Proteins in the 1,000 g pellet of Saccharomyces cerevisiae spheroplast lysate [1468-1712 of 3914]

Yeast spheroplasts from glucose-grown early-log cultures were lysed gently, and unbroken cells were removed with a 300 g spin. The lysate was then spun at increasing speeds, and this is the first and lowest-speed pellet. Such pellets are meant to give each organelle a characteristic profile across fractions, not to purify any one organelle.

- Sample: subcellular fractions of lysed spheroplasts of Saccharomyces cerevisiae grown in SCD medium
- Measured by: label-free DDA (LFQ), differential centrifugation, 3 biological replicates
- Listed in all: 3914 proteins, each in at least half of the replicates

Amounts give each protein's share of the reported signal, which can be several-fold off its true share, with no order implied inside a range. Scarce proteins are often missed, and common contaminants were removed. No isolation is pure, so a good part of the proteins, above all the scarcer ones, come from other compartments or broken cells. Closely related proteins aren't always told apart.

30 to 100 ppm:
Gene	Accession	Protein	Known location
ADE12	P80210	Adenylosuccinate synthetase	cytoplasm
ADE13	Q05911	Adenylosuccinate lyase	
ADH6	Q04894	NADP-dependent alcohol dehydrogenase 6	cytoplasm and nucleus
AFG1	P32317	Protein AFG1	
AIM10	P39965	Probable proline--tRNA ligase, mitochondrial	mitochondrion
AIM18	P38884	Altered inheritance of mitochondria protein 18, mitochondrial	mitochondrion
AIM7	Q12156	Protein AIM7	cytoplasm and nucleus
ALG5	P40350	Dolichyl-phosphate beta-glucosyltransferase	endoplasmic reticulum
ANP1	P32629	Mannan polymerase II complex ANP1 subunit	endoplasmic reticulum and Golgi
ANR2	P36090	Uncharacterized protein ANR2	lipid droplet
ANT1	Q06497	Peroxisomal adenine nucleotide transporter 1	peroxisome
APE4	P38821	Aspartyl aminopeptidase 4	cytoplasm and vacuole
ARP4	P80428	Actin-related protein 4	nucleus
ARP5	P53946	Actin-related protein 5	nucleus
ASP1	P38986	L-asparaginase 1	cytoplasm
AST1	P35183	Protein AST1	cell membrane and membrane raft
ATG44	Q2V2P4	Mitofissin	mitochondrion and vacuole
BCS1	P32839	Mitochondrial chaperone BCS1	mitochondrion
BEM2	P39960	GTPase-activating protein BEM2/IPL2	
BET1	P22804	Protein transport protein BET1	Golgi and endoplasmic reticulum
BOL1	Q3E793	BolA-like protein 1	mitochondrion
BRE1	Q07457	E3 ubiquitin-protein ligase BRE1	nucleus
BUD20	Q08004	Bud site selection protein 20	nucleus and cytoplasm
CAB5	Q03941	Dephospho-CoA kinase CAB5	endoplasmic reticulum and mitochondrion
CBF1	P17106	Centromere-binding protein 1	nucleus and mitochondrion
CBP2	P03874	Cytochrome B pre-mRNA-processing protein 2	mitochondrion
CCA1	P21269	CCA tRNA nucleotidyltransferase, mitochondrial	mitochondrion and cytoplasm
CDC1	P40986	Cell division control protein 1	membrane
CIT2	P08679	Citrate synthase, peroxisomal	cytoplasm and peroxisome
CMS1	Q07897	Protein CMS1	nucleus
COA1	P40452	Cytochrome c oxidase assembly factor 1	mitochondrion
COX14	P39103	Cytochrome c oxidase assembly protein COX14	mitochondrion
CST26	P38226	2-acyl-1-lysophosphatidylinositol acyltransferase	lipid droplet
CTP1	P38152	Tricarboxylate transport protein	mitochondrion
DAK1	P54838	Dihydroxyacetone kinase 1	
DAP2	P18962	Dipeptidyl aminopeptidase B	vacuole
DBP6	P53734	ATP-dependent RNA helicase DBP6	nucleus and nucleolus
DBP7	P36120	ATP-dependent RNA helicase DBP7	nucleus and nucleolus
DBP8	P38719	ATP-dependent RNA helicase DBP8	nucleus and nucleolus
DID2	P69771	Vacuolar protein-sorting-associated protein 46	endosome membrane and endomembrane system
DJP1	P40564	DnaJ-like protein 1	cytoplasm
DPB4	Q04603	DNA polymerase epsilon subunit D	nucleus
DPH5	P32469	Diphthine methyl ester synthase	cytoplasm
DTD1	Q07648	D-aminoacyl-tRNA deacylase	cytoplasm
DUS3	Q06053	tRNA-dihydrouridine(47) synthase [NAD(P)(+)]	cytoplasm and nucleus
DYS1	P38791	Deoxyhypusine synthase	
ECM31	P38122	3-methyl-2-oxobutanoate hydroxymethyltransferase	
EFR3	Q03653	Protein EFR3	
ELP3	Q02908	Elongator complex protein 3	cytoplasm and nucleus
EMA19	Q12155	Efficient mitochondria targeting-associated protein 19	endoplasmic reticulum
EMC10	Q12025	Endoplasmic reticulum membrane protein complex subunit 10	endoplasmic reticulum
EPS1	P40557	ER-retained PMA1-suppressing protein 1	endoplasmic reticulum
ERG8	P24521	Phosphomevalonate kinase	cytoplasm
ERP3	Q12403	Protein ERP3	endoplasmic reticulum
ERP5	P38819	Protein ERP5	endoplasmic reticulum
ETT1	Q08421	Enhancer of translation termination 1	nucleus
EXG1	P23776	Glucan 1,3-beta-glucosidase I/II	secreted and cell wall
FLC2	P39719	Flavin carrier protein 2	endoplasmic reticulum
FRE1	P32791	Ferric/cupric reductase transmembrane component 1	cell membrane
GAL11	P19659	Mediator of RNA polymerase II transcription subunit 15	nucleus
GEP4	P38812	Phosphatidylglycerophosphatase GEP4, mitochondrial	mitochondrion
GEP7	P53171	Genetic interactor of prohibitin 7, mitochondrial	mitochondrion
GET4	Q12125	Golgi to ER traffic protein 4	cytoplasm
GLE1	Q12315	mRNA export factor GLE1	nucleus and nuclear pore complex
GPI13	Q07830	GPI ethanolamine phosphate transferase 3	endoplasmic reticulum
GPI8	P49018	GPI-anchor transamidase	endoplasmic reticulum
GRX3	Q03835	Monothiol glutaredoxin-3	
GRX7	P38068	Monothiol glutaredoxin-7	
GTB1	Q04924	Glucosidase 2 subunit beta	endoplasmic reticulum
GUT2	P32191	Glycerol-3-phosphate dehydrogenase, mitochondrial	mitochondrion
GYP8	P43570	GTPase-activating protein GYP8	
HBS1	P32769	Elongation factor 1 alpha-like protein	cytoplasm
HCH1	P53834	Hsp90 co-chaperone HCH1	cytoplasm and nucleus
HEM14	P40012	Protoporphyrinogen oxidase	mitochondrion
HIP1	P06775	Histidine permease	membrane
HIS7	P33734	Imidazole glycerol phosphate synthase hisHF	
HMF1	P40037	Protein HMF1	cytoplasm and nucleus
HMG2	P12684	3-hydroxy-3-methylglutaryl-coenzyme A reductase 2	endoplasmic reticulum and nucleus
HMT1	P38074	Protein arginine N-methyltransferase 1	nucleus
HOM3	P10869	Aspartokinase	
HPR1	P17629	THO complex subunit HPR1	nucleus
HPT1	Q04178	Hypoxanthine-guanine phosphoribosyltransferase	cytoplasm and nucleus
HRB1	P38922	Serine/arginine (SR)-type shuttling mRNA binding protein HRB1	cytoplasm and nucleus
HRK1	Q08732	Serine/threonine-protein kinase HRK1	cytoplasm
HST2	P53686	NAD-dependent protein deacetylase HST2	cytoplasm and nucleus
HXT4	P32467	Low-affinity glucose transporter HXT4	cell membrane
ICE2	P40499	Protein ICE2	endoplasmic reticulum
IDI1	P15496	Isopentenyl-diphosphate delta-isomerase	cytoplasm
ILM1	P47155	Protein ILM1	endoplasmic reticulum
INA17	Q02888	Inner membrane assembly complex subunit 17	mitochondrion
ISM1	P48526	Isoleucine--tRNA ligase, mitochondrial	mitochondrion
JAC1	P53193	J-type co-chaperone JAC1, mitochondrial	mitochondrion
KIN3	P22209	Serine/threonine-protein kinase KIN3	
KTR6	P54070	Mannosyltransferase KTR6	membrane
LDB7	P38210	Chromatin structure-remodeling complex protein RSC14	nucleus
LIP1	Q03579	Ceramide synthase subunit LIP1	endoplasmic reticulum
LRO1	P40345	Phospholipid:diacylglycerol acyltransferase	endoplasmic reticulum and nucleus
LSO2	Q3E772	Protein LSO2	nucleus and cytoplasm
LYS2	P07702	L-2-aminoadipate reductase	
MBA1	P38300	Inner membrane mitoribosome receptor MBA1, mitochondrial	mitochondrion
MDL2	P33311	ATP-dependent permease MDL2, mitochondrial	mitochondrion
MDM10	P18409	Mitochondrial distribution and morphology protein 10	mitochondrion
MEP2	P41948	Ammonium transporter MEP2	cell membrane
MGR3	Q04472	Mitochondrial inner membrane i-AAA protease supercomplex subunit MGR3	mitochondrion
MIC10	Q96VH5	MICOS complex subunit MIC10	mitochondrion
MIT1	P40002	Transcriptional regulator MIT1	cytoplasm and nucleus
MOT1	P32333	TATA-binding protein-associated factor MOT1	mitochondrion and nucleus
MPM1	P40364	Mitochondrial peculiar membrane protein 1	mitochondrion
MRP10	O75012	Small ribosomal subunit protein mS37	mitochondrion
MRPL32	P25348	Large ribosomal subunit protein bL32m	mitochondrion
MRPL36	P36531	Large ribosomal subunit protein bL31m	mitochondrion
MRPL37	P36532	Large ribosomal subunit protein mL54	mitochondrion
MRPL39	P36533	Large ribosomal subunit protein bL33m	mitochondrion
MRPL44	P19956	Large ribosomal subunit protein mL53	mitochondrion
MRS3	P10566	Mitochondrial RNA-splicing protein MRS3	mitochondrion
MTF2	P10849	Mitochondrial translation factor 2	mitochondrion
MTR2	P34232	mRNA transport regulator MTR2	nucleus
NAB3	P38996	Nuclear polyadenylated RNA-binding protein 3	nucleus and nucleoplasm
NAT2	P37293	Putative N-terminal acetyltransferase 2	cytoplasm
NBA1	Q08229	Protein NBA1	bud neck and cytoplasm
NGL1	Q08213	RNA exonuclease NGL1	mitochondrion
NOC3	Q07896	Nucleolar complex-associated protein 3	nucleus and nucleolus
NOP14	Q99207	Nucleolar complex protein 14	nucleus and nucleolus
NOT5	Q12514	General negative regulator of transcription subunit 5	cytoplasm and nucleus
NPT1	P39683	Nicotinate phosphoribosyltransferase	cytoplasm and nucleus
NTE1	Q04958	Lysophospholipase NTE1	endoplasmic reticulum and lipid droplet
NUP1	P20676	Nucleoporin NUP1	nucleus and nuclear pore complex
NUP192	P47054	Nucleoporin NUP192	nucleus and nuclear pore complex
NUP82	P40368	Nucleoporin NUP82	nucleus and nuclear pore complex
NUP85	P46673	Nucleoporin NUP85	nucleus and nuclear pore complex
OMS1	Q06668	Methyltransferase OMS1, mitochondrial	mitochondrion
ORM1	P53224	Protein ORM1	endoplasmic reticulum
OSH2	Q12451	Oxysterol-binding protein homolog 2	cell membrane and endoplasmic reticulum
OSH3	P38713	Oxysterol-binding protein homolog 3	cytoplasm and endoplasmic reticulum
PAD1	P33751	Flavin prenyltransferase PAD1, mitochondrial	mitochondrion
PAL1	Q05518	Protein PAL1	cell membrane
PAP1	P29468	Poly(A) polymerase	nucleus
PBP4	Q07362	Protein PBP4	cytoplasm and nucleus
PCT1	P13259	Choline-phosphate cytidylyltransferase	membrane
PDR15	Q04182	ATP-dependent permease PDR15	membrane
PEX14	P53112	Peroxisomal membrane protein PEX14	peroxisome
PEX31	P53203	Peroxisomal membrane protein PEX31	peroxisome
PKR1	Q03880	V-type ATPase assembly factor PKR1	endoplasmic reticulum
POL30	P15873	Proliferating cell nuclear antigen	nucleus
PRE2	P30656	Proteasome subunit beta type-5	cytoplasm and nucleus
PRE8	P23639	Proteasome subunit alpha type-2	cytoplasm and nucleus
PRS5	Q12265	Ribose-phosphate pyrophosphokinase 5	cytoplasm
PSP2	P50109	Protein PSP2	cytoplasm and p-body
PTM1	P32857	Membrane protein PTM1	Golgi and early endosome membrane
PUP1	P25043	Proteasome subunit beta type-2	cytoplasm and nucleus
PUS4	P48567	tRNA pseudouridine synthase 4	nucleus and mitochondrion
PUS7	Q08647	Multisubstrate pseudouridine synthase 7	nucleus and cytoplasm
PWP1	P21304	Periodic tryptophan protein 1	
PXP2	P47148	Peroxisomal protein 2	peroxisome and cytoplasm
RBD2	Q12270	Rhomboid-type serine protease 2	Golgi
RBG2	P53295	Ribosome-interacting GTPase 2	cytoplasm
RBL2	P48606	Tubulin-specific chaperone A	cytoplasm and cytoskeleton
RCL1	Q08096	rRNA processing protein RCL1	nucleus and nucleolus
RER2	P35196	Dehydrodolichyl diphosphate synthase complex subunit RER2	endoplasmic reticulum
RET1	P22276	DNA-directed RNA polymerase III subunit RPC2	nucleus
RFC1	P38630	Replication factor C subunit 1	nucleus
RFC2	P40348	Replication factor C subunit 2	nucleus
RFC4	P40339	Replication factor C subunit 4	nucleus
RFC5	P38251	Replication factor C subunit 5	nucleus
RIO1	Q12196	Serine/threonine-protein kinase RIO1	cytoplasm
RPB3	P16370	DNA-directed RNA polymerase II subunit RPB3	nucleus
RPB7	P34087	DNA-directed RNA polymerase II subunit RPB7	nucleus and cytoplasm
RPC53	P25441	DNA-directed RNA polymerase III subunit RPC4	nucleus
RPC82	P32349	DNA-directed RNA polymerase III subunit RPC3	cytoplasm and nucleus
RPM2	Q02773	Ribonuclease P protein component, mitochondrial	mitochondrion
RPN13	O13563	26S proteasome regulatory subunit RPN13	cytoplasm and nucleus
RPN5	Q12250	26S proteasome regulatory subunit RPN5	
RPO31	P04051	DNA-directed RNA polymerase III subunit RPC1	nucleus
RRP15	Q06511	Ribosomal RNA-processing protein 15	nucleus and nucleolus
RRP3	P38712	ATP-dependent rRNA helicase RRP3	nucleus
RRP6	Q12149	Exosome complex exonuclease RRP6	nucleus and nucleolus
RRP8	P38961	25S rRNA (adenine(645)-N(1))-methyltransferase	nucleus and nucleolus
RSA4	P25382	Ribosome assembly protein 4	nucleus and nucleolus
RSC3	Q06639	Chromatin structure-remodeling complex protein RSC3	nucleus
RVS161	P25343	Reduced viability upon starvation protein 161	cytoplasm and cytoskeleton
SAM4	Q08985	Homocysteine S-methyltransferase 2	cytoplasm and nucleus
SCT1	P32784	Glycerol-3-phosphate O-acyltransferase 1	endoplasmic reticulum
SDH5	Q08230	Succinate dehydrogenase assembly factor 2, mitochondrial	mitochondrion
SEC16	P48415	COPII coat assembly protein SEC16	endoplasmic reticulum
SEC8	P32855	Exocyst complex component SEC8	cytoplasm and cell membrane
SED5	Q01590	Integral membrane protein SED5	membrane and Golgi
SFI1	Q12369	Protein SFI1	cytoplasm and cytoskeleton
SFT2	P38166	Protein transport protein SFT2	Golgi
SHO1	P40073	High osmolarity signaling protein SHO1	cell membrane and bud
SIL1	Q08199	Nucleotide exchange factor SIL1	endoplasmic reticulum
SIN3	P22579	Transcriptional regulatory protein SIN3	nucleus
SLA1	P32790	Actin cytoskeleton-regulatory complex protein SLA1	nucleus and cell membrane
SLG1	P54867	Protein SLG1	cell membrane
SNA4	Q07549	Protein SNA4	vacuole
SNF7	P39929	Vacuolar-sorting protein SNF7	cytoplasm and endosome membrane
SOL3	P38858	6-phosphogluconolactonase 3	cytoplasm and nucleus
SPB1	P25582	27S pre-rRNA (guanosine(2922)-2'-O)-methyltransferase	nucleus and nucleolus
SPC110	P32380	Spindle pole body component 110	nucleus and cytoplasm
SPN1	Q06505	Transcription factor SPN1	nucleus
SQT1	P35184	Ribosome assembly protein SQT1	
SRC1	Q03707	Inner nuclear membrane protein SRC1	nucleus
SRP54	P20424	Signal recognition particle subunit SRP54	cytoplasm and endoplasmic reticulum
SSQ1	Q05931	Iron-sulfur cluster biogenesis chaperone, mitochondrial	mitochondrion
SWH1	P35845	Oxysterol-binding protein homolog 1	Golgi and nucleus
TAF6	P53040	SAGA complex/transcription factor TFIID complex subunit TAF6	nucleus and cytoplasm
TGL1	P34163	Sterol esterase TGL1	lipid droplet and membrane
TIM12	P32830	Mitochondrial import inner membrane translocase subunit TIM12	mitochondrion
TIM22	Q12328	Mitochondrial import inner membrane translocase subunit TIM22	mitochondrion
TMA108	P40462	Protein TMA108	cytoplasm
TMA20	P89886	Translation machinery-associated protein 20	cytoplasm
TNA1	P53322	High-affinity nicotinic acid transporter	membrane
TOP2	P06786	DNA topoisomerase 2	nucleus
TRM112	P53738	Multifunctional methyltransferase subunit TRM112	cytoplasm and nucleus
TRP2	P00899	Anthranilate synthase component 1	
TUB1	P09733	Tubulin alpha-1 chain	cytoplasm and cytoskeleton
TWF1	P53250	Twinfilin-1	cytoplasm and cytoskeleton
TY2A-C	P25383	Transposon Ty2-C Gag polyprotein	cytoplasm
UBP1	P25037	Ubiquitin carboxyl-terminal hydrolase 1	
UBP6	P43593	Ubiquitin carboxyl-terminal hydrolase 6	
UBX2	Q04228	UBX domain-containing protein 2	endoplasmic reticulum
UBX7	P38349	UBX domain-containing protein 7	endoplasmic reticulum
UGO1	Q03327	Mitochondrial fusion and transport protein UGO1	mitochondrion
URA4	P20051	Dihydroorotase	
URB1	P34241	Nucleolar pre-ribosomal-associated protein 1	nucleus and nucleolus
UTP14	Q04500	U3 small nucleolar RNA-associated protein 14	nucleus and nucleolus
UTP6	Q02354	U3 small nucleolar RNA-associated protein 6	nucleus and nucleolus
VID22	Q05934	Vacuolar import and degradation protein 22	cell membrane and nucleus
VMA22	P38784	Vacuolar ATPase assembly protein VMA22	
VPH2	P32341	Vacuolar ATPase assembly integral membrane protein VPH2	endoplasmic reticulum
VTC3	Q02725	Vacuolar transporter chaperone 3 complex subunit 3	vacuole and cytoplasm
YBL029C-A	Q3E756	UPF0768 protein YBL029C-A	cell membrane
YCR016W	P25617	Uncharacterized protein YCR016W	
YDR061W	Q12298	Uncharacterized ABC transporter ATP-binding protein YDR061W	mitochondrion
YGL140C	P53120	Uncharacterized membrane protein YGL140C	membrane
YHR045W	P38775	Putative uncharacterized protein YHR045W	membrane
YHR127W	P38833	Uncharacterized protein YHR127W	
YLR118C	Q12354	Acyl-protein thioesterase 1	cytoplasm and nucleus
YLR361C-A	Q3E795	Uncharacterized protein YLR361C-A	
YNL320W	P42840	Uncharacterized membrane protein YNL320W	mitochondrion
YOR097C	Q12274	Uncharacterized protein YOR097C	membrane
YPR147C	Q06522	Lipid droplet-associated triacylglycerol lipase	lipid droplet and membrane
YSA1	Q01976	ADP-ribose pyrophosphatase	
YVC1	Q12324	Calcium channel YVC1	vacuole
ZRT3	P34240	Zinc-regulated transporter 3	vacuole
ZWF1	P11412	Glucose-6-phosphate 1-dehydrogenase	